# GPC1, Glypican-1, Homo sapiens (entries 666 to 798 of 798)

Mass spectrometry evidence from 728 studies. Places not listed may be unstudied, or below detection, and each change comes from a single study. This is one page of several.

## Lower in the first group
primary normal human bronchial epithelial cells (NHBE) grown in culture; SARS-CoV-2 infection vs mock, both vehicle-treated: 2.2× (n=6)
human Calu-3 cells; SARS-CoV-2 infection (24 h) vs mock: 1.6× (n=3)
cerebral organoids (35-40 days in vitro) differentiated from human induced pluripotent stem cells; schizophrenia patient-derived vs healthy control-derived: 1.3× (n=8)
cerebrospinal fluid from human patients; subarachnoid hemorrhage vs control: 1.8× (n=4)
primary human coronary artery endothelial cells cultured for 7 days; 1% O2 vs 20% O2 for 7 days: 2.6× (n=5)
conditioned basal media from primary human coronary artery smooth muscle cells; wild-type anastellin (30 µM, 24 h) vs untreated: 3.9× (n=3)
conditioned basal media from primary human coronary artery smooth muscle cells; L37AY40A mutant anastellin (30 µM, 24 h) vs untreated: 5× (n=3)
secreted proteins in conditioned medium of cultured human cells; STM METTL3 inhibitor vs DMSO: 2.1× (n=4)
human dermal fibroblasts; DTT vs no DTT, both with PDGF: 2× (n=3)
normal human epidermal keratinocytes cultured from neonatal foreskin; Q-VD-OPh vs DMSO vehicle: 3.5× (n=3)
pan-cytokeratin-positive keratinocytes laser-microdissected from FFPE skin biopsies of people; toxic epidermal necrolysis vs healthy skin: 3.1× (n=5)
human HAP1 cells; IFNα2a vs untreated, in USP18 knockout: quantified only in KO (n=3)
human HCT116 colorectal cancer cells; BRG1 knockout after 8 months vs early time point: 1.3× (n=2)
human HCT116 cells with auxin-inducible degron-tagged UPF1; auxin-induced UPF1 depletion (24 h) vs DMSO: 1.6× (n=4)
human HCT15 colon cancer cells; 0.2 mM palmitic acid (24 h) vs BSA vehicle: 1.6× (n=6)
human HEK293 cells; BI03058451 (1 µM, 24 h) vs DMSO: 1.9× (n=3)
human HEK293 cells; cycloheximide (100 µg/ml, 24 h) vs DMSO: 1.7× (n=3)
human HEK293 cells; CC-885 (1 µM, 24 h) vs DMSO: 1.6× (n=3)
human HEK293 cells; COX6B1 knockout vs wild type: 2.5× (n=3)
human HEK293 cells; SDHA knockout vs control: 1.7× (n=3)
human HEK293 wild-type cells; hypoxia (1% O2, 1 week) vs normoxia (21% O2): 2.1× (n=3)
human HEK293T cells; chronic heat stress 39 °C for 1 day vs 37 °C, Hsp90α knockout: 1.6× (n=3)
human HEK293T cells; chronic heat stress 39 °C for 4 days vs 37 °C, Hsp90α knockout: 1.5× (n=3)
culture medium of differentiated human HepaRG cells; 10 µM tebufenpyrad (24 h) vs DMSO solvent control: 3.4× (n=3)
culture medium of differentiated human HepaRG cells; 10 µM tebufenpyrad vs DMSO solvent control, 24 h: 1.7× (n=3)
human HepG2 hepatoma cells; diclofenac plus interleukin-6 vs interleukin-6 alone: 1.6× (n=3)
human HepG2 hepatoma cells; diclofenac vs DMSO vehicle: 1.7× (n=3)
human HFF-1 foreskin fibroblasts; HCMV infection (48 h) vs mock, in wild-type cells: 3.4× (n=4)
human HFF-1 foreskin fibroblasts; HCMV infection (72 h) vs mock, in wild-type cells: 3.9× (n=4)
human HFF-1 foreskin fibroblasts; HCMV infection (48 h) vs mock, in ZAP knockout cells: 4.1× (n=4)
human HFF-1 foreskin fibroblasts; HCMV infection (72 h) vs mock, in ZAP knockout cells: 5.4× (n=4)
human HFF-1 foreskin fibroblast cells; monkeypox virus infection (12 h) vs mock infection (12 h): 2.3× (n=5)
human HFF-1 foreskin fibroblast cells; monkeypox virus infection (24 h) vs mock infection (24 h): 11× (n=5)
human HFFF-TERT fibroblasts; vaccinia virus 4 h vs 18 h mock: 1.5× (n=3)
human HFFF-TERT fibroblasts; vaccinia virus 6 h vs 18 h mock: 2× (n=3)
human HFFF-TERT fibroblasts; vaccinia virus 8 h vs 18 h mock: 2.3× (n=3)
human HFFF-TERT fibroblasts; vaccinia virus 12 h vs 18 h mock: 2.8× (n=3); this study has 2 more such comparisons
human HFFF-TERT fibroblasts, cell-surface glycoprotein enrichment; vaccinia virus infection (18 h) vs mock: 1.6× (n=2)
human HFFF-TERT telomerase-immortalised foreskin fibroblasts; MVA infection (4 h) vs mock-infected: 1.4× (n=2)
human HFFF-TERT telomerase-immortalised foreskin fibroblasts; MVA infection (8 h) vs mock-infected: 2× (n=2)
human HFFF-TERT telomerase-immortalised foreskin fibroblasts; MVA infection (12 h) vs mock-infected: 2.1× (n=2)
human HFFF-TERT telomerase-immortalised foreskin fibroblasts; MVA infection (18 h) vs mock-infected: 2.4× (n=2)
human HFFF-TERT telomerase-immortalised foreskin fibroblasts; MVA infection with cytosine arabinoside (18 h) vs mock-infected: 2.3× (n=2)
human HMC3 microglial cells; narciclasine (24 h) vs DMSO: 2.4× (n=3)
human HT-1080 cells; PSTK knockout vs wild type: 2.2× (n=5)
human HT-1080 cells; PSTK knockout vs wild type, both treated with BSO: 3.6× (n=5)
human hTERT-RPE-1 cells synchronised with palbociclib; 15 h (M/early G1) vs 0 h after release from palbociclib arrest: 1.8× (n=2)
proliferative early-passage human IMR90 lung fibroblasts; serum starvation (0.01% FBS, 1 day) vs complete medium: 3.1× (n=3)
human IMR90 lung fibroblasts; 8 uM Bortezomib (4 h) vs untreated, senescent cells: 2× (n=4)
induced hepatocytes differentiated from human iPSCs in culture vs human induced pluripotent stem cells; induced hepatocytes vs iPSCs, both control: 1.6× (n=5)
human induced pluripotent stem cells 201B7 vs human dermal fibroblasts HDF1388 in culture; iPSC 201B7 vs parental dermal fibroblasts: 10× (n=3)
infrarenal abdominal aorta tissue from human adults; aneurysm tissue without thrombus vs control aorta: 3.2× (n=5)
small extracellular vesicles from the supernatant of human iPSC-derived astrocytes; JC polyomavirus infection (day 21) vs mock infection: 1.8× (n=4)
small extracellular vesicles from the supernatant of human iPSC-derived astrocytes; JC polyomavirus infection (day 28) vs mock infection: 1.9× (n=4)
small extracellular vesicles from the supernatant of human iPSC-derived astrocytes; TNFα and IL-1β stimulation (14 days) vs unstimulated: 3.9× (n=5)
human JMSU1 bladder cancer cells; erdafitinib-resistant vs parental: 6.5× (n=3)
human K029A melanoma cells; pitavastatin plus GGPP vs pitavastatin alone, in BRAF-inhibitor resistant cells: 1.7× (n=3)
iPSC-derived kidney organoids at day 20 of differentiation; hypoxia (1% O2, 48 h) vs normoxia at day 20: 1.6× (n=4)
fresh-frozen tumour tissue from patients with liver or bile duct cancers; hepatocellular carcinoma vs intrahepatic cholangiocarcinoma on normal liver: 1.8× (n=6)
human LNCaP prostate cancer cells vs human RWPE-1 benign prostate epithelial cells; LNCaP prostate cancer cells vs benign RWPE-1 cells, both in MEM: quantified only in RWPE-1 MEM (n=3)
FACS-sorted green-labelled human M1B26 cells (transformed MCF10A derivative) vs FACS-sorted red-labelled human MCF10A breast epithelial cells; transformed M1B26 cells vs MCF10A cells: 1.7× (n=5)
human MCF7 breast cancer cells; STARD7 shRNA knockdown vs control shRNA: 1.6× (n=3)
human MCF7 breast cancer cells; tamoxifen-resistant (TAMR) cells with 4-hydroxytamoxifen vs parental cells in normal medium: 2.2× (n=3)
human MD55A3 melanoma cells; IFNγ (250 U/ml, 48 h) vs untreated: quantified only in Untreated (n=2)
primary human myotubes differentiated in culture from skeletal muscle myoblasts in serum-free medium; IGF1 supplementation vs none, day 8 of differentiation: 1.6× (n=4)
primary human myotubes differentiated in culture from skeletal muscle myoblasts in serum-free medium; IGF1 supplementation vs none, day 10 of differentiation: 1.6× (n=4)
conditioned medium of immortalized Duchenne muscular dystrophy human myotubes; TGFb1 (20 ng/ml, 5 h) vs untreated, both with SETDB1 knockdown: 2.1× (n=3)
human NCI-H1944 lung adenocarcinoma cells; IFN-γ (48 h) vs no IFN-γ, both with negative control siRNA: 1.6× (n=3)
human NCI-H1944 lung adenocarcinoma cells; IFN-γ (48 h) vs no IFN-γ, both with PTP4A1 siRNA: 1.4× (n=3)
human OE33 oesophageal adenocarcinoma cells; radioresistant OE33R vs parental radiosensitive OE33P: 1.6× (n=4)
conditioned medium of human pancreatic stellate cells; SHP099 vs DMSO: 1.6× (n=3)
conditioned medium of human pancreatic stellate cells; crenolanib vs PDGFB: 1.8× (n=3)
human RPE1 cells arrested in G1 with palbociclib; enlarged cells vs contact-inhibited cells, both in palbociclib for 6 days: 1.3× (n=3)
in vitro differentiated human SGBS adipocytes; 10 µM TBBPS vs DMSO (4 days): 1.7× (n=4)
in vitro differentiated human SGBS adipocytes; rosiglitazone vs DMSO (8 days): 1.8× (n=3)
vastus lateralis skeletal muscle of adult women; long-term endurance training vs untrained, in women: 1.3× (n=8)
human SW620 colorectal adenocarcinoma cells vs human SW480 colorectal adenocarcinoma cells; SW620 vs SW480 cells: 1.8× (n=3)
laser-microdissected grey matter of temporal cortex from human post-mortem brain; semantic dementia vs non-demented controls: 1.6× (n=22)
PMA-differentiated human THP-1 macrophages; MVA infection (4 h) vs mock-infected (4 h): 2.2× (n=2)
PMA-differentiated human THP-1 macrophages; MVA infection (12 h) vs mock-infected (12 h): 2.4× (n=2)
PMA-differentiated human THP-1 macrophages; MVA infection with cytosine arabinoside (12 h) vs mock-infected (12 h): 2.5× (n=2)
PMA-differentiated human THP-1 macrophages; heat-inactivated MVA (12 h) vs mock-infected (12 h): 1.6× (n=2)
human U-2 OS osteosarcoma cells; CPSF6 knockdown vs non-silencing control, both at 37 °C: 2.1× (n=4)
human U-2 OS osteosarcoma cells; CPSF6 knockdown vs non-silencing control, both at 39 °C: 1.7× (n=4)
human U-2 OS osteosarcoma cells; 32 °C vs 37 °C in non-silencing control cells: 2.3× (n=4)
urine of adult people; CKD stage 5 vs healthy controls: 3× (n=6)
urine of people in living kidney transplantation; recipients 4 weeks after transplantation vs donors before transplantation: 1.7× (n=23)

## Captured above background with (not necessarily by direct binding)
anti-HA pull-downs from human A549 cells constitutively expressing HA-tagged proteins; HA-calnexin pull-down vs HA tag alone, mock-infected: quantified only in CNX mock (n=4)
anti-HA pull-downs from human A549 cells expressing HA-tagged viral proteins; HA-SARS-CoV ORF9b pull-down vs control pull-down: 8.1× (n=4)
anti-HA pull-downs of ER-enriched post-mitochondrial fractions from human A549 cells; calnexin-HA pull-down vs untagged-cell pull-down, mock-infected: 2.3× (n=6)
anti-p62 immunoprecipitates from human A549 cells vs IgG control immunoprecipitates from human A549 cells; p62 pull-down vs IgG control, untreated cells: 41× (n=4)
His-tag pull-downs from cultured human cells; His-VAPA pull-down vs His-GFP alone: quantified only in VAPA bait (n=4)
avidin pull-downs from cultured human epithelial cells surface-labelled on ice; furan-biotin BF with NBS oxidation vs DMSO only: quantified only in BF + NBS (n=3)
anti-FLAG pull-downs from human DU145 cells; SpCas9-Flag pull-down vs negative control pull-down: quantified only in SpCas9-Flag (n=3)
immunoprecipitates from human HCT116 colon carcinoma cells; anti-p62 immunoprecipitation vs IgG control, parental cells with bafilomycin A1: 3.5× (n=4)
immunoprecipitates from human HCT116 colon carcinoma cells; anti-p62 immunoprecipitation vs IgG control, trisomy 13 cells with DMSO: quantified only in 13/3 p62 DMSO (n=4)
immunoprecipitates from human HCT116 colon carcinoma cells; anti-p62 immunoprecipitation vs IgG control, trisomy 13 cells with bafilomycin A1: quantified only in 13/3 p62 BafA1 (n=4)
immunoprecipitates from human HCT116 colon carcinoma cells; anti-p62 immunoprecipitation vs IgG control, tetrasomy 5 cells with DMSO: 4.7× (n=4)
immunoprecipitates from human HCT116 colon carcinoma cells; anti-p62 immunoprecipitation vs IgG control, tetrasomy 5 cells with bafilomycin A1: 3.9× (n=4)
streptavidin pull-downs from human HCT116 cells; RPN1-biotin pull-down vs untagged wild-type control, not cross-linked: 3.2× (n=2)
Sec61b pull-downs from human HEK293 cells; wild-type Sec61b pull-down vs control pull-down: quantified only in Sec61b WT (n=2)
human 293T cells; organic solvent extraction followed by Ti4+-IMAC capture vs total cell lysate: quantified only in Ti4+-IMAC capture (n=3)
anti-AAK1 immunoprecipitates from human hTERT RPE1 cells; anti-AAK1 IP from wild-type vs AAK1 knockout cells: 6.4× (n=4)
His6-tagged bait pull-downs on m-IMAC columns from human MCF-7 cell lysate; His6-Max pull-down vs His6-GFP control pull-down: 3.6× (n=3, technical repeats)
streptavidin pull-downs of newly synthesized extracellular matrix proteins from human NCI-H358 lung carcinoma cells grown in decellularized rat lung scaffolds; Ac4GalNAz-labelled pull-down vs vehicle (DMSO) pull-down: 3.8× (n=3)
streptavidin pull-downs of newly synthesized extracellular matrix proteins from human NCI-H358 lung carcinoma cell tumoroids; Ac4GalNAz-labelled pull-down vs vehicle (DMSO) pull-down: 6.2× (n=4)
streptavidin pull-downs from patient-derived glioblastoma culture U3017MG; surface-biotinylated capture vs control capture, hypoxia: 27× (n=3)

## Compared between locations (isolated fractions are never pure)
Homo sapiens A549 cells; late vs early endosomes, infected without amphotericin B: 1.5× lower (n=3)
guanidine-HCl extracts of thoracic aortic aneurysm tissue from patients; anion exchange late peak vs protein extract: 10× higher (n=4)
guanidine-HCl extracts of thoracic aortic aneurysm tissue from patients; anion exchange late peak vs early peak: 8.9× higher (n=3)
Homo sapiens culture medium; CAF secretome vs colorectal cancer cell secretome: 1.5× higher (n=9)
Homo sapiens cardiac progenitor cells extracellular vesicles; P1 subpopulation vs unfractionated bulk sEVs: 5.4× lower (n=4)
Homo sapiens cardiac progenitor cells extracellular vesicles; P3 subpopulation vs unfractionated bulk sEVs: 4× higher (n=4)
small extracellular vesicles from human cardiac progenitor cell cultures, SEC-separated; P1 vs P2 subpopulation: 8.7× lower (n=4)
small extracellular vesicles from human cardiac progenitor cell cultures, SEC-separated; P3 vs P2 subpopulation: 1.8× higher (n=4)
Homo sapiens cerebrospinal fluid; extracellular vesicles vs input CSF: 2.1× lower (n=2, technical repeats)
conditioned medium of human DiFi colorectal cancer cells; supermeres vs extracellular vesicle pellet, 3D culture: 4.4× higher (n=3)
Homo sapiens; fibroblasts vs embryonic stem cells: 15× higher (n=3)
Homo sapiens; fibroblasts vs iPSCs: 5× higher (n=3)
Homo sapiens; foreskin fibroblasts vs H9 embryonic stem cells: 2.2× higher (n=3)
Homo sapiens; foreskin fibroblasts vs HS980 embryonic stem cells: 2.7× higher (n=3)
Homo sapiens; HCT116 vs HCT15 cells, both with BSA vehicle: 1.5× lower (n=6)
Homo sapiens; hepatic stellate cells vs hepatocytes: quantified only in Stellate cells (n=3)
Homo sapiens; HepG2 cells vs PH5CH hepatocytes: 2.3× lower (n=3)
Homo sapiens iPSC-derived cortical neurons; neurites vs somata, wild-type ZNF804A: 1.7× higher (n=5)
extracellular vesicles from human MDA-MB-231 breast cancer cells; MoVes vs small EVs: 16× lower (n=3)
human neural stem cells; nucleus vs whole cell input: 2.3× higher (n=4)
human neural stem cells; nucleus vs cytosol: 2.2× higher (n=4)
Homo sapiens; RKO cells vs iPSCs: 2.1× higher (n=3)
human SW480 colorectal cancer cells; small extracellular vesicles vs cell lysate: quantified only in SW480 sEV (n=3)
human SW480 colorectal cancer cells; small membrane-bound remnants vs cell lysate: quantified only in SW480 sMB-R (n=3)
Homo sapiens; whole adipose tissue vs stromal vascular fraction: 9.4× higher (n=7)

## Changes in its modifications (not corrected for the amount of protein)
K347 acetylation (P35052): human HAP1 cells; HDAC3 knockout with catalytically inactive HDAC3 vs wild type: 1.6× lower (n=3)